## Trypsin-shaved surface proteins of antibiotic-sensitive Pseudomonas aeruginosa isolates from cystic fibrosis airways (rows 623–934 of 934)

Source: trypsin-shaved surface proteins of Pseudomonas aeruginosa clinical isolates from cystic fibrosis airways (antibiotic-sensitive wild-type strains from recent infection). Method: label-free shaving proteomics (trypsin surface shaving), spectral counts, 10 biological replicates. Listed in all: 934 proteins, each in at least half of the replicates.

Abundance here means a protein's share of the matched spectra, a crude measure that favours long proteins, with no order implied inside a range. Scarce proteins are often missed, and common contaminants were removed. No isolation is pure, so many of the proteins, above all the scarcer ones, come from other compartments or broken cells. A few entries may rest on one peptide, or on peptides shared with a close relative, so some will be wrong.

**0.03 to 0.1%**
- accB, Biotin carboxyl carrier protein of acetyl-CoA carboxylase
- accD, Acetyl-coenzyme A carboxylase carboxyl transferase subunit beta
- ahpF, Alkyl hydroperoxide reductase subunit F
- algR, Positive alginate biosynthesis regulatory protein
- amgK, N-acetylmuramate/N-acetylglucosamine kinase
- astA, Arginine N-succinyltransferase subunit alpha
- astE, Succinylglutamate desuccinylase
- atpC, ATP synthase epsilon chain
- bamE, Outer membrane protein assembly factor BamE
- bioA, Adenosylmethionine-8-amino-7-oxononanoate aminotransferase
- bkdB, Lipoamide acyltransferase component of branched-chain alpha-keto acid dehydrogenase complex
- cheZ, Protein phosphatase CheZ
- clpV1, AAA+ ATPase ClpV1
- coaE, Dephospho-CoA kinase
- cysD, Sulfate adenylyltransferase subunit 2
- cysNC, Bifunctional enzyme CysN/CysC
- dnaA, Chromosomal replication initiator protein DnaA
- dnaE, DNA polymerase III subunit alpha
- dnr, Transcriptional regulator Dnr
- fliC, B-type flagellin
- fusB, Elongation factor G 2
- gatC, Glutamyl-tRNA(Gln) amidotransferase subunit C
- glnK, Nitrogen regulatory protein P-II 2
- gmk, Guanylate kinase
- hchA, Protein/nucleic acid deglycase HchA
- hcnB, Hydrogen cyanide synthase subunit HcnB
- hmp, Flavohemoprotein
- hscA, Chaperone protein HscA homolog
- ilvA1, L-threonine dehydratase
- kdsA, 2-dehydro-3-deoxyphosphooctonate aldolase
- kdsB, 3-deoxy-manno-octulosonate cytidylyltransferase
- lipA, Lipoyl synthase
- liuD, Biotin carboxylase
- liuE, 3-hydroxy-3-isohexenylglutaryl-CoA/hydroxy-methylglutaryl-CoA lyase
- mcpB, Methyl-accepting chemotaxis protein McpB
- minE, Cell division topological specificity factor
- moeA2, Molybdopterin molybdenumtransferase
- mtnA, Methylthioribose-1-phosphate isomerase
- mtnD, Acireductone dioxygenase
- mupP, N-acetylmuramic acid 6-phosphate phosphatase
- mutL, DNA mismatch repair protein MutL
- mutS, DNA mismatch repair protein MutS
- nirM, Cytochrome c-551
- obg, GTPase Obg
- oprH, PhoP/Q and low Mg2+ inducible outer membrane protein H1
- oxyR, OxyR
- PA0027, PpiC domain-containing protein
- PA0060, DUF1161 domain-containing protein
- PA0277, Peptidase_M48 domain-containing protein
- PA0295, Probable periplasmic polyamine binding protein
- PA0508, Probable acyl-CoA dehydrogenase
- PA0587, UPF0229 protein PA0587
- PA0604, Probable binding protein component of ABC transporter
- PA0660, NMO domain-containing protein
- PA0881, MmgE/PrpD family protein
- PA0950, Arsenate reductase
- PA1203, Peroxiredoxin
- PA1288, Probable outer membrane protein
- PA1324, Carboxypeptidase regulatory-like domain-containing protein
- PA1344, Probable short-chain dehydrogenase
- PA1440, YecA family protein
- PA1597, DLH domain-containing protein
- PA1618, Putative esterase PA1618
- PA1662, Probable ClpA/B-type protease
- PA1673, Bacteriohemerythrin
- PA1742, Probable amidotransferase
- PA1829, APH domain-containing protein
- PA1830, SCP2 domain-containing protein
- PA1880, Probable oxidoreductase
- PA2318, Cupin_3 domain-containing protein
- PA2407, Probable adhesion protein
- PA2410, Metal ABC transporter substrate-binding protein
- PA2433, Secreted protein
- PA2562, RcnB family protein
- PA2633, Secretin_N domain-containing protein
- PA2823, DUF815 domain-containing protein
- PA2902, PBPb domain-containing protein
- PA3019, Probable ATP-binding component of ABC transporter
- PA3202, YCII domain-containing protein
- PA3566, ABM domain-containing protein
- PA3613, XFP_N domain-containing protein
- PA3795, Probable oxidoreductase
- PA3896, Probable 2-hydroxyacid dehydrogenase
- PA3940, Probable DNA binding protein
- PA3965, Probable transcriptional regulator
- PA3992, Lytic murein transglycosylase
- PA4061, Probable thioredoxin
- PA4130, Probable sulfite or nitrite reductase
- PA4171, Probable protease
- PA4308, AAA domain-containing protein
- PA4325, DUF4124 domain-containing protein
- PA4345, YceI domain-containing protein
- PA4441, Z-ring associated protein G
- PA4463, Ribosome hibernation promoting factor
- PA4558, Peptidyl-prolyl cis-trans isomerase
- PA4642, Aminopeptidase
- PA4651, Probable pili assembly chaperone
- PA4676, Carbonic anhydrase
- PA4699, TPR_REGION domain-containing protein
- PA4960, Probable phosphoserine phosphatase
- PA5027, UspA domain-containing protein
- PA5122, DUF4124 domain-containing protein
- PA5133, Peptidase_M23 domain-containing protein
- PA5209, CYTH domain-containing protein
- PA5445, Probable coenzyme A transferase
- PA5494, DUF2782 domain-containing protein
- pchB, Isochorismate pyruvate lyase
- pchD, Pyochelin synthase PchD
- pchF, Pyochelin synthetase PchF
- pdxB, Erythronate-4-phosphate dehydrogenase
- phzD2, Phenazine biosynthesis protein PhzD2
- pilY2, Type 4 fimbrial biogenesis protein PilY2
- pntAA, Putative NAD(P) transhydrogenase, subunit alpha part 1
- ppnP, Pyrimidine/purine nucleoside phosphorylase
- pprB, Two-component response regulator PprB
- pqsE, 2-aminobenzoylacetyl-CoA thioesterase
- proC, Pyrroline-5-carboxylate reductase
- pvdO, PvdO
- ribF, Riboflavin biosynthesis protein
- rimO, Ribosomal protein uS12 methylthiotransferase RimO
- rpoS, RNA polymerase sigma factor RpoS
- rpsN, Small ribosomal subunit protein uS14
- rpsR, Small ribosomal subunit protein bS18
- spdH, Spermidine dehydrogenase, SpdH
- spuB, Probable glutamine synthetase
- ssb, Single-stranded DNA-binding protein
- thiO, Glycine oxidase
- tolA, Tol-Pal system protein TolA
- trmD, tRNA (guanine-N(1)-)-methyltransferase

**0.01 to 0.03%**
- acpP2, Acyl carrier protein 2
- acyP, Acylphosphatase
- algP, Transcriptional regulatory protein AlgP
- ambC, AmbC
- ansA, L-asparaginase I
- apaG, Protein ApaG
- apt, Adenine phosphoribosyltransferase
- argB, Acetylglutamate kinase
- aroC, Chorismate synthase
- bkdA1, 2-oxoisovalerate dehydrogenase subunit alpha
- cheY, Chemotaxis protein CheY
- cmoA, Carboxy-S-adenosyl-L-methionine synthase
- coaX, Type III pantothenate kinase
- cobO, Corrinoid adenosyltransferase
- csrA, Translational regulator CsrA
- cyaY, Iron-sulfur cluster assembly protein CyaY
- cysQ, 3'(2'),5'-bisphosphate nucleotidase CysQ
- dapE, Succinyl-diaminopimelate desuccinylase
- ddlA, D-alanine--D-alanine ligase A
- ddlB, D-alanine--D-alanine ligase B
- deaD, ATP-dependent RNA helicase DeaD
- dhcB, 3-oxoadipate CoA-transferase
- dnaJ, Chaperone protein DnaJ
- dsdA, Probable D-serine dehydratase
- eagT6, Effector EagT6
- exsD, Transcriptional antiactivator ExsD
- fadH1, 2,4-dienoyl-CoA reductase FadH1
- fahA, Fumarylacetoacetase
- fimX, FimX
- fliA, RNA polymerase sigma factor FliA
- fliN, Flagellar motor switch protein FliN
- folD, Bifunctional protein FolD
- folP, Dihydropteroate synthase
- gacA, Response regulator GacA
- glcB, Malate synthase G
- gmd, GDP-mannose 4,6-dehydratase
- hemB, Delta-aminolevulinic acid dehydratase
- hisI, Phosphoribosyl-AMP cyclohydrolase
- ibpA, Heat-shock protein IbpA
- ilvC, Ketol-acid reductoisomerase (NADP(+))
- ilvH, Acetolactate synthase
- inh, Proteinase inhibitor
- iscA, Iron-binding protein IscA
- kdsD, Arabinose 5-phosphate isomerase KdsD
- lap, Aminopeptidase
- liuB, Methylcrotonyl-CoA carboxylase, beta-subunit
- liuC, Putative 3-methylglutaconyl-CoA hydratase
- msrB, Peptide methionine sulfoxide reductase MsrB
- mtnB, Methylthioribulose-1-phosphate dehydratase
- mucA, Sigma factor AlgU negative regulatory protein
- murB, UDP-N-acetylenolpyruvoylglucosamine reductase
- murF, UDP-N-acetylmuramoyl-tripeptide--D-alanyl-D-alanine ligase
- nadA, Quinolinate synthase
- narL, Two-component response regulator NarL
- nfuA, Fe/S biogenesis protein NfuA
- nudJ, Phosphatase NudJ
- oprD, Porin D
- oprI, Major outer membrane lipoprotein
- PA0041, Probable hemagglutinin
- PA0148, Adenine deaminase
- PA0250, CBS domain-containing protein
- PA0387, dITP/XTP pyrophosphatase
- PA0467, GST N-terminal domain-containing protein
- PA0478, Probable N-acetyltransferase
- PA0568, DUF6985 domain-containing protein
- PA0622, Probable bacteriophage protein
- PA0653, OsmC family protein
- PA0732, YkuD domain-containing protein
- PA0744, Probable enoyl-CoA hydratase/isomerase
- PA0759, Folate-binding protein
- PA0838, Glutathione peroxidase
- PA0863, Probable oxidoreductase
- PA0937, DUF2058 domain-containing protein
- PA1011, Outer membrane protein assembly factor BamC
- PA1068, Probable heat shock protein (Hsp90 family)
- PA1112, GSDH domain-containing protein
- PA1123, DUF2025 domain-containing protein
- PA1139, SCP domain-containing protein
- PA1206, DUF1857 family protein
- PA1225, Probable NAD(P)H dehydrogenase
- PA1520, Probable transcriptional regulator
- PA1623, Glutathione S-transferase
- PA1639, DUF4893 domain-containing protein
- PA1655, Probable glutathione S-transferase
- PA1677, Isochorismatase domain-containing protein
- PA1746, Macro domain-containing protein
- PA1784, Alginate_lyase2 domain-containing protein
- PA1852, DUF3509 domain-containing protein
- PA1964, Probable ATP-binding component of ABC transporter
- PA2331, CMD domain-containing protein
- PA2381, DUF1654 domain-containing protein
- PA2504, Immunity protein Imm33 domain-containing protein
- PA2582, ProQ domain-containing protein
- PA2750, TNase-like domain-containing protein
- PA2813, Probable glutathione S-transferase
- PA2817, Dehydrogenase
- PA2972, 7-methyl-GTP pyrophosphatase
- PA2974, Probable hydrolase
- PA2980, UPF0434 protein PA2980
- PA3017, Universal stress protein
- PA3053, Probable hydrolytic enzyme
- PA3255, Phosphoserine phosphatase
- PA3262, Peptidyl-prolyl cis-trans isomerase
- PA3295, Probable HIT family protein
- PA3350, Flagella basal body P-ring formation protein FlgA
- PA3352, Flagellar protein FlgN
- PA3356, Gln-synt_C domain-containing protein
- PA3426, Probable enoyl CoA-hydratase/isomerase
- PA3450, Thioredoxin peroxidase
- PA3453, UPF0502 protein PA3453
- PA3481, Iron-sulfur cluster carrier protein
- PA3664, ArsC family reductase
- PA3682, Isocitrate lyase/phosphoenolpyruvate mutase family protein
- PA3715, Multidrug ABC transporter ATPase
- PA3726, YaeQ family protein
- PA3798, Probable aminotransferase
- PA3808, Uncharacterized protein PA3808
- PA3924, Probable medium-chain acyl-CoA ligase
- PA3998, UPF0250 protein PA3998
- PA4048, TIGR02281 family clan AA aspartic protease
- PA4388, DUF2470 domain-containing protein
- PA4431, Ubiquinol-cytochrome c reductase iron-sulfur subunit
- PA4465, Nucleotide-binding protein PA4465
- PA4475, CN hydrolase domain-containing protein
- PA4495, DUF541 domain-containing protein
- PA4496, Probable binding protein component of ABC transporter
- PA4577, DksA C4-type domain-containing protein
- PA4645, Probable purine/pyrimidine phosphoribosyl transferase
- PA4657, Renalase
- PA4697, DUF4124 domain-containing protein
- PA4717, Neutral zinc metallopeptidase
- PA4841, Uncharacterized Nudix hydrolase PA4841
- PA4851, Znf/thioredoxin_put domain-containing protein
- PA4916, Nudix hydrolase domain-containing protein
- PA4966, Phytase-like domain-containing protein
- PA5055, DUF971 domain-containing protein
- PA5109, DUF924 domain-containing protein
- PA5137, PBPb domain-containing protein
- PA5190, Probable nitroreductase
- PA5220, Uncharacterized protein
- PA5233, Flagellar protein FliL
- PA5343, Epimerase domain-containing protein
- PA5359, Lipoprotein
- PA5440, Probable peptidase
- PA5528, Tim44 domain-containing protein
- pchE, Pyochelin synthetase PchE
- pheA, Bifunctional chorismate mutase/prephenate dehydratase
- phhA, Phenylalanine-4-hydroxylase
- pilB, Type IV pilus assembly ATPase PilB
- pilR, Response regulator protein PilR
- pncB1, Nicotinate phosphoribosyltransferase 1
- potD, Putrescine/cadaverine-binding protein
- prmA, Ribosomal protein L11 methyltransferase
- proA, Gamma-glutamyl phosphate reductase
- psrA, Transcriptional regulator PsrA
- pstS, Phosphate-binding protein PstS
- ptsN, Nitrogen regulatory protein
- ptsP, Phosphoenolpyruvate--protein phosphotransferase
- pyrR, Bifunctional protein PyrR
- rbfA, Ribosome-binding factor A
- rhlR, HTH-type quorum-sensing regulator RhlR
- rluB, Ribosomal large subunit pseudouridine synthase B
- rmf, Ribosome modulation factor
- rnd, Ribonuclease D
- rpmA, Large ribosomal subunit protein bL27
- rpmD, Large ribosomal subunit protein uL30
- rpmH, Large ribosomal subunit protein bL34
- rppH, RNA pyrophosphohydrolase
- rsfS, Ribosomal silencing factor RsfS
- rtcA, RNA 3'-terminal phosphate cyclase
- sodB, Superoxide dismutase [Fe]
- spuI, Probable glutamine synthetase
- sspA, Stringent starvation protein A
- thyA, Thymidylate synthase
- trmA, tRNA/tmRNA (uracil-C(5))-methyltransferase
- truB, tRNA pseudouridine synthase B
- tssB1, Type VI secretion system sheath protein TssB1
- ubiC, Probable chorismate pyruvate-lyase
- wspR, Probable two-component response regulator
- xseB, Exodeoxyribonuclease 7 small subunit

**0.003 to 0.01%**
- fleR, Response regulator protein FleR
- phzB1, Phenazine biosynthesis protein PhzB1
- trxB2, Thioredoxin reductase